Title: Salmo salar LOC106581054, T-complex protein 1 subunit zeta-like

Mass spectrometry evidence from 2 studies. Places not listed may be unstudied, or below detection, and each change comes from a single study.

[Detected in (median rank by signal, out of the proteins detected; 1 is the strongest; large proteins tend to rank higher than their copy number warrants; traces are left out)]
skin mucus [#350 of 860 (1 study)]
pituitary gland [#1900 of 9400 (1 study)]
medulla oblongata [#2400 of 9100 (1 study)]
optic tectum [#2500 of 9400 (1 study)]
telencephalon [#2800 of 9700 (1 study)]
cerebellum [#3100 of 9300 (1 study)]